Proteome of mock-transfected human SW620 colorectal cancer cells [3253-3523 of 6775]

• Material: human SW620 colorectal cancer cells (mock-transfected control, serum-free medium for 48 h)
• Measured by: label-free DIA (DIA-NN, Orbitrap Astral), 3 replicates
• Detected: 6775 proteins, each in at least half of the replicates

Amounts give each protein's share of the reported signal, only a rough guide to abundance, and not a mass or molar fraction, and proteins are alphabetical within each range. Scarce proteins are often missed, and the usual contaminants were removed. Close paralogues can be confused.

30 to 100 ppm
• AAR2 Protein AAR2 homolog [Q9Y312]
• AATF Protein AATF [Q9NY61]
• ACBD5 Acyl-CoA-binding domain-containing protein 5 [Q5T8D3]
• ACTR5 Actin-related protein 5 [Q9H9F9]
• ADD3 Gamma-adducin [Q9UEY8]
• AHCTF1 Protein ELYS [Q8WYP5]
• ALG10 Dol-P-Glc:Glc(2)Man(9)GlcNAc(2)-PP-Dol alpha-1,2-glucosyltransferase [Q5BKT4]
• ANAPC1 Anaphase-promoting complex subunit 1 [Q9H1A4]
• ANO1 Anoctamin-1 [Q5XXA6]
• ARG2 Arginase-2, mitochondrial [P78540]
• ASL Argininosuccinate lyase [P04424]
• ASMTL Probable bifunctional dTTP/UTP pyrophosphatase/methyltransferase protein [O95671]
• ATG12 Ubiquitin-like protein ATG12 [O94817]
• ATP5IF1 ATPase inhibitor, mitochondrial [Q9UII2]
• ATRX Transcriptional regulator ATRX [P46100]
• ATXN2 Ataxin-2 [Q99700]
• BAX Apoptosis regulator BAX [Q07812]
• BCS1L Mitochondrial chaperone BCS1 [Q9Y276]
• BOD1L1 Biorientation of chromosomes in cell division protein 1-like 1 [Q8NFC6]
• BUD23 18S rRNA (guanine-N(7))-methyltransferase [O43709]
• CARMIL2 Capping protein, Arp2/3 and myosin-I linker protein 2 [Q6F5E8]
• CBX5 Chromobox protein homolog 5 [P45973]
• CCDC25 Coiled-coil domain-containing protein 25 [Q86WR0]
• CDC27 Cell division cycle protein 27 homolog [P30260]
• CDCA8 Borealin [Q53HL2]
• CDK5 Cyclin-dependent kinase 5 [Q00535]
• CDK7 Cyclin-dependent kinase 7 [P50613]
• CDR2 Cerebellar degeneration-related protein 2 [Q01850]
• CENPU Centromere protein U [Q71F23]
• CGGBP1 CGG triplet repeat-binding protein 1 [Q9UFW8]
• CGN Cingulin [Q9P2M7]
• CHD1L Chromodomain-helicase-DNA-binding protein 1-like [Q86WJ1]
• CHD7 Chromodomain-helicase-DNA-binding protein 7 [Q9P2D1]
• CKAP2 Cytoskeleton-associated protein 2 [Q8WWK9]
• CMIP C-Maf-inducing protein [Q8IY22]
• CNOT11 CCR4-NOT transcription complex subunit 11 [Q9UKZ1]
• COIL Coilin [P38432]
• COPG2 Coatomer subunit gamma-2 [Q9UBF2]
• COQ5 2-methoxy-6-polyprenyl-1,4-benzoquinol methylase, mitochondrial [Q5HYK3]
• COX7A2L Cytochrome c oxidase subunit 7A2-like, mitochondrial [O14548]
• CUSTOS Protein CUSTOS [Q96C57]
• CZIB CXXC motif containing zinc binding protein [Q9NWV4]
• DCBLD2 Discoidin, CUB and LCCL domain-containing protein 2 [Q96PD2]
• DCPS m7GpppX diphosphatase [Q96C86]
• DCTN4 Dynactin subunit 4 [Q9UJW0]
• DDX20 Probable ATP-dependent RNA helicase DDX20 [Q9UHI6]
• DHX35 Probable ATP-dependent RNA helicase DHX35 [Q9H5Z1]
• DPCD Protein DPCD [Q9BVM2]
• DUSP3 Dual specificity protein phosphatase 3 [P51452]
• EEFSEC Selenocysteine-specific elongation factor [P57772]
• EIF4G3 Eukaryotic translation initiation factor 4 gamma 3 [O43432]
• ELOC Elongin-C [Q15369]
• EML2 Echinoderm microtubule-associated protein-like 2 [O95834]
• EPS15L1 Epidermal growth factor receptor substrate 15-like 1 [Q9UBC2]
• ERAL1 GTPase Era, mitochondrial [O75616]
• ERC1 ELKS/Rab6-interacting/CAST family member 1 [Q8IUD2]
• ERCC2 General transcription and DNA repair factor IIH helicase subunit XPD [P18074]
• ERCC3 General transcription and DNA repair factor IIH helicase/translocase subunit XPB [P19447]
• FGFR4 Fibroblast growth factor receptor 4 [P22455]
• FHOD1 FH1/FH2 domain-containing protein 1 [Q9Y613]
• FKBP15 FK506-binding protein 15 [Q5T1M5]
• FN3K Fructosamine-3-kinase [Q9H479]
• FOXK2 Forkhead box protein K2 [Q01167]
• GALNT6 Polypeptide N-acetylgalactosaminyltransferase 6 [Q8NCL4]
• GAN Gigaxonin [Q9H2C0]
• GIPC1 PDZ domain-containing protein GIPC1 [O14908]
• GLMN Glomulin [Q92990]
• GNAI1 Guanine nucleotide-binding protein G(i) subunit alpha-1 [P63096]
• GOLGA2 Golgin subfamily A member 2 [Q08379]
• GPRC5C G-protein coupled receptor family C group 5 member C [Q9NQ84]
• GPX1 Glutathione peroxidase 1 [P07203]
• HAX1 HCLS1-associated protein X-1 [O00165]
• HIP1 Huntingtin-interacting protein 1 [O00291]
• HKDC1 Hexokinase HKDC1 [Q2TB90]
• HPF1 Histone PARylation factor 1 [Q9NWY4]
• HS1BP3 HCLS1-binding protein 3 [Q53T59]
• HSDL1 Inactive hydroxysteroid dehydrogenase-like protein 1 [Q3SXM5]
• IAH1 Isoamyl acetate-hydrolyzing esterase 1 homolog [Q2TAA2]
• IFIT5 Interferon-induced protein with tetratricopeptide repeats 5 [Q13325]
• IKBKG NF-kappa-B essential modulator [Q9Y6K9]
• INTS4 Integrator complex subunit 4 [Q96HW7]
• KDM2A Lysine-specific demethylase 2A [Q9Y2K7]
• KIF13B Kinesin-like protein KIF13B [Q9NQT8]
• KIF21A Kinesin-like protein KIF21A [Q7Z4S6]
• LDAH Lipid droplet-associated hydrolase [Q9H6V9]
• LEO1 RNA polymerase-associated protein LEO1 [Q8WVC0]
• LNPK Endoplasmic reticulum junction formation protein lunapark [Q9C0E8]
• LRCH1 Leucine-rich repeat and calponin homology domain-containing protein 1 [Q9Y2L9]
• MAN2B1 Lysosomal alpha-mannosidase [O00754]
• MAPKAPK2 MAP kinase-activated protein kinase 2 [P49137]
• MAPRE2 Microtubule-associated protein RP/EB family member 2 [Q15555]
• MBD3 Methyl-CpG-binding domain protein 3 [O95983]
• MCC Colorectal mutant cancer protein [P23508]
• MCM10 Protein MCM10 homolog [Q7L590]
• MED1 Mediator of RNA polymerase II transcription subunit 1 [Q15648]
• MED18 Mediator of RNA polymerase II transcription subunit 18 [Q9BUE0]
• MFSD10 Major facilitator superfamily domain-containing protein 10 [Q14728]
• MICAL2 [F-actin]-monooxygenase MICAL2 [O94851]
• MICAL3 [F-actin]-monooxygenase MICAL3 [Q7RTP6]
• MRM3 rRNA methyltransferase 3, mitochondrial [Q9HC36]
• MRPL35 Large ribosomal subunit protein bL35m [Q9NZE8]
• MSH3 DNA mismatch repair protein Msh3 [P20585]
• MTERF3 Transcription termination factor 3, mitochondrial [Q96E29]
• NADK2 NAD kinase 2, mitochondrial [Q4G0N4]
• NCDN Neurochondrin [Q9UBB6]
• NCR3LG1 Natural cytotoxicity triggering receptor 3 ligand 1 [Q68D85]
• NDC1 Nucleoporin NDC1 [Q9BTX1]
• NDUFA11 NADH dehydrogenase [ubiquinone] 1 alpha subcomplex subunit 11 [Q86Y39]
• NEDD4L E3 ubiquitin-protein ligase NEDD4-like [Q96PU5]
• NEU1 Sialidase-1 [Q99519]
• NHERF2 Na(+)/H(+) exchange regulatory cofactor NHE-RF2 [Q15599]
• NLE1 Notchless protein homolog 1 [Q9NVX2]
• NOM1 Nucleolar MIF4G domain-containing protein 1 [Q5C9Z4]
• NOP9 Nucleolar protein 9 [Q86U38]
• NRBP1 Nuclear receptor-binding protein [Q9UHY1]
• NT5DC1 5'-nucleotidase domain-containing protein 1 [Q5TFE4]
• NT5DC3 5'-nucleotidase domain-containing protein 3 [Q86UY8]
• NTPCR Cancer-related nucleoside-triphosphatase [Q9BSD7]
• NUCB1 Nucleobindin-1 [Q02818]
• NUDT16 U8 snoRNA-decapping enzyme [Q96DE0]
• NUDT2 Bis(5'-nucleosyl)-tetraphosphatase [asymmetrical] [P50583]
• ORC3 Origin recognition complex subunit 3 [Q9UBD5]
• ORC4 Origin recognition complex subunit 4 [O43929]
• ORC5 Origin recognition complex subunit 5 [O43913]
• OXR1 Oxidation resistance protein 1 [Q8N573]
• PEX14 Peroxisomal membrane protein PEX14 [O75381]
• PGPEP1 Pyroglutamyl-peptidase 1 [Q9NXJ5]
• PHRF1 PHD and RING finger domain-containing protein 1 [Q9P1Y6]
• PHYH Phytanoyl-CoA dioxygenase, peroxisomal [O14832]
• PIP4K2B Phosphatidylinositol 5-phosphate 4-kinase type-2 beta [P78356]
• PKN1 Serine/threonine-protein kinase N1 [Q16512]
• PLPP3 Phospholipid phosphatase 3 [O14495]
• PLXNB2 Plexin-B2 [O15031]
• PNO1 RNA-binding protein PNO1 [Q9NRX1]
• PPFIA3 Liprin-alpha-3 [O75145]
• PRKCI Protein kinase C iota type [P41743]
• PTK2 Focal adhesion kinase 1 [Q05397]
• PTRH2 Peptidyl-tRNA hydrolase 2, mitochondrial [Q9Y3E5]
• RAB32 Ras-related protein Rab-32 [Q13637]
• RAB4A Ras-related protein Rab-4A [P20338]
• RAD51 DNA repair protein RAD51 homolog 1 [Q06609]
• RBIS Ribosomal biogenesis factor [Q8N0T1]
• RBM33 RNA-binding protein 33 [Q96EV2]
• RBM47 RNA-binding protein 47 [A0AV96]
• RBM7 RNA-binding protein 7 [Q9Y580]
• RCN2 Reticulocalbin-2 [Q14257]
• REL Proto-oncogene c-Rel [Q04864]
• RHOG Rho-related GTP-binding protein RhoG [P84095]
• RICTOR Rapamycin-insensitive companion of mTOR [Q6R327]
• RIOX2 Ribosomal oxygenase 2 [Q8IUF8]
• RMDN1 Regulator of microtubule dynamics protein 1 [Q96DB5]
• RNF2 E3 ubiquitin-protein ligase RING2 [Q99496]
• ROCK2 Rho-associated protein kinase 2 [O75116]
• RPL7L1 Ribosomal protein uL30-like [Q6DKI1]
• RPP30 Ribonuclease P protein subunit p30 [P78346]
• RPUSD2 Pseudouridylate synthase RPUSD2 [Q8IZ73]
• RSBN1 Lysine-specific demethylase 9 [Q5VWQ0]
• SAR1B Small COPII coat GTPase SAR1B [Q9Y6B6]
• SBNO1 Protein strawberry notch homolog 1 [A3KN83]
• SCYL1 N-terminal kinase-like protein [Q96KG9]
• SERPINB9 Serpin B9 [P50453]
• SFT2D2 Vesicle transport protein SFT2B [O95562]
• SLC44A1 Choline transporter-like protein 1 [Q8WWI5]
• SLC4A1AP Kanadaptin [Q9BWU0]
• SNX27 Sorting nexin-27 [Q96L92]
• SPRYD3 SPRY domain-containing protein 3 [Q8NCJ5]
• STARD3NL STARD3 N-terminal-like protein [O95772]
• STRN3 Striatin-3 [Q13033]
• TBC1D5 TBC1 domain family member 5 [Q92609]
• TERF1 Telomeric repeat-binding factor 1 [P54274]
• TIMM21 Mitochondrial import inner membrane translocase subunit Tim21 [Q9BVV7]
• TIMM29 Mitochondrial import inner membrane translocase subunit Tim29 [Q9BSF4]
• TIMM9 Mitochondrial import inner membrane translocase subunit Tim9 [Q9Y5J7]
• TM9SF1 Transmembrane 9 superfamily member 1 [O15321]
• TMEM165 Putative divalent cation/proton antiporter TMEM165 [Q9HC07]
• TMEM192 Transmembrane protein 192 [Q8IY95]
• TMEM9B Transmembrane protein 9B [Q9NQ34]
• TOM1 Target of Myb1 membrane trafficking protein [O60784]
• TPD52L1 Tumor protein D53 [Q16890]
• TRIP4 Activating signal cointegrator 1 [Q15650]
• TTC39C Tetratricopeptide repeat protein 39C [Q8N584]
• TTI2 TELO2-interacting protein 2 [Q6NXR4]
• UACA Uveal autoantigen with coiled-coil domains and ankyrin repeats [Q9BZF9]
• UAP1L1 UDP-N-acetylhexosamine pyrophosphorylase-like protein 1 [Q3KQV9]
• USP16 Ubiquitin carboxyl-terminal hydrolase 16 [Q9Y5T5]
• USP48 Ubiquitin carboxyl-terminal hydrolase 48 [Q86UV5]
• VAT1 Synaptic vesicle membrane protein VAT-1 homolog [Q99536]
• VPS11 Vacuolar protein sorting-associated protein 11 homolog [Q9H270]
• VPS33B Vacuolar protein sorting-associated protein 33B [Q9H267]
• VPS51 Vacuolar protein sorting-associated protein 51 homolog [Q9UID3]
• VPS53 Vacuolar protein sorting-associated protein 53 homolog [Q5VIR6]
• WASHC2A WASH complex subunit 2A [Q641Q2]
• WASHC5 WASH complex subunit 5 [Q12768]
• WDR11 WD repeat-containing protein 11 [Q9BZH6]
• XPO4 Exportin-4 [Q9C0E2]
• YIPF3 Protein YIPF3 [Q9GZM5]
• ZCCHC8 Zinc finger CCHC domain-containing protein 8 [Q6NZY4]
• ZNF703 Zinc finger protein 703 [Q9H7S9]
• ZNG1A Zinc-regulated GTPase metalloprotein activator 1A [Q9BRT8]

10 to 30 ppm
• AMACR Alpha-methylacyl-CoA racemase [Q9UHK6]
• ANKIB1 Ankyrin repeat and IBR domain-containing protein 1 [Q9P2G1]
• ARFGEF1 Brefeldin A-inhibited guanine nucleotide-exchange protein 1 [Q9Y6D6]
• ARHGEF16 Rho guanine nucleotide exchange factor 16 [Q5VV41]
• ARPIN Arpin [Q7Z6K5]
• BOLA3 BolA-like protein 3 [Q53S33]
• CD44 CD44 antigen [P16070]
• CDC40 Pre-mRNA-processing factor 17 [O60508]
• CKS1B Cyclin-dependent kinases regulatory subunit 1 [P61024]
• CNOT8 CCR4-NOT transcription complex subunit 8 [Q9UFF9]
• CRABP1 Cellular retinoic acid-binding protein 1 [P29762]
• CSNK1D Casein kinase I isoform delta [P48730]
• CSRP2 Cysteine and glycine-rich protein 2 [Q16527]
• CSRP3 Cysteine and glycine-rich protein 3 [P50461]
• CUX1 Homeobox protein cut-like 1 [P39880]
• CWC22 Pre-mRNA-splicing factor CWC22 homolog [Q9HCG8]
• CYBA Cytochrome b-245 light chain [P13498]
• CYBC1 Cytochrome b-245 chaperone 1 [Q9BQA9]
• DDX55 ATP-dependent RNA helicase DDX55 [Q8NHQ9]
• DPH2 2-(3-amino-3-carboxypropyl)histidine synthase subunit 2 [Q9BQC3]
• EAPP E2F-associated phosphoprotein [Q56P03]
• EXOC5 Exocyst complex component 5 [O00471]
• GGA1 ADP-ribosylation factor-binding protein GGA1 [Q9UJY5]
• GTPBP1 GTP-binding protein 1 [O00178]
• INCENP Inner centromere protein [Q9NQS7]
• INTS10 Integrator complex subunit 10 [Q9NVR2]
• KNOP1 Lysine-rich nucleolar protein 1 [Q1ED39]
• LAMTOR2 Ragulator complex protein LAMTOR2 [Q9Y2Q5]
• MAN1A2 Mannosyl-oligosaccharide 1,2-alpha-mannosidase IB [O60476]
• MCM3AP Germinal-center associated nuclear protein [O60318]
• MED16 Mediator of RNA polymerase II transcription subunit 16 [Q9Y2X0]
• MEN1 Menin [O00255]
• MGAT5 Alpha-1,6-mannosylglycoprotein 6-beta-N-acetylglucosaminyltransferase A [Q09328]
• MOSPD2 Motile sperm domain-containing protein 2 [Q8NHP6]
• MTO1 5-taurinomethyluridine-[tRNA] synthase subunit MTO1, mitochondrial [Q9Y2Z2]
• MUTYH Adenine DNA glycosylase [Q9UIF7]
• NAPRT Nicotinate phosphoribosyltransferase [Q6XQN6]
• NFKBIB NF-kappa-B inhibitor beta [Q15653]
• NVL Nuclear valosin-containing protein-like [O15381]
• PDCD2L Programmed cell death protein 2-like [Q9BRP1]
• PEX11B Peroxisomal membrane protein 11B [O96011]
• PEX3 Peroxisomal biogenesis factor 3 [P56589]
• PML Protein PML [P29590]
• POLR3E DNA-directed RNA polymerase III subunit RPC5 [Q9NVU0]
• PSMB8 Proteasome subunit beta type-8 [P28062]
• PTPN12 Tyrosine-protein phosphatase non-receptor type 12 [Q05209]
• QPRT Nicotinate-nucleotide pyrophosphorylase [carboxylating] [Q15274]
• RALBP1 RalA-binding protein 1 [Q15311]
• RBM6 RNA-binding protein 6 [P78332]
• RMND1 Required for meiotic nuclear division protein 1 homolog [Q9NWS8]
• RNF128 E3 ubiquitin-protein ligase RNF128 [Q8TEB7]
• RP9 Retinitis pigmentosa 9 protein [Q8TA86]
• RPS6KB1 Ribosomal protein S6 kinase beta-1 [P23443]
• RTKN Rhotekin [Q9BST9]
• SEPHS2 Selenide, water dikinase 2 [Q99611]
• SHANK2 SH3 and multiple ankyrin repeat domains protein 2 [Q9UPX8]
• SRI Sorcin [P30626]
• TARBP1 tRNA (guanosine(18)-2'-O)-methyltransferase TARBP1 [Q13395]
• TBK1 Serine/threonine-protein kinase TBK1 [Q9UHD2]
• TMEM167A Protein kish-A [Q8TBQ9]
• TMT1A Thiol S-methyltransferase TMT1A [Q9H8H3]
• TMTC3 Protein O-mannosyl-transferase TMTC3 [Q6ZXV5]
• TOR1AIP2 Torsin-1A-interacting protein 2 [Q8NFQ8]
• TRIM15 E3 ubiquitin-protein ligase TRIM15 [Q9C019]
• TRIM47 E3 ubiquitin-protein ligase TRIM47 [Q96LD4]
• TRIM56 E3 ubiquitin-protein ligase TRIM56 [Q9BRZ2]
• USH2A Usherin [O75445]
• UTP6 U3 small nucleolar RNA-associated protein 6 homolog [Q9NYH9]
• VPS13C Intermembrane lipid transfer protein VPS13C [Q709C8]
• YTHDF1 YTH domain-containing family protein 1 [Q9BYJ9]
• ZDHHC5 Palmitoyltransferase ZDHHC5 [Q9C0B5]
• ZNF346 Zinc finger protein 346 [Q9UL40]